== C6SZK3, Glutathione peroxidase in Glycine max ==

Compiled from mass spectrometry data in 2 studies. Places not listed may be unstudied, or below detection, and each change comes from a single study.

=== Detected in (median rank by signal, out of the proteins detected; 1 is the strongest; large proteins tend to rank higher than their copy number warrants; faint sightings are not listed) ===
  root  #450 of 5500 (1 study)
  seed  #590 of 3500 (1 study)

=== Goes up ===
  roots including hypocotyl of 4-day-old soybean seedlings, cultivar Enrei | flooding (2 days) vs non-flooded, in wild type | 1.9-fold (n=3)
  roots including hypocotyl of 4-day-old soybean seedlings, flooding-tolerant mutant line | flooding (2 days) vs non-flooded, in mutant line | 1.8-fold (n=3)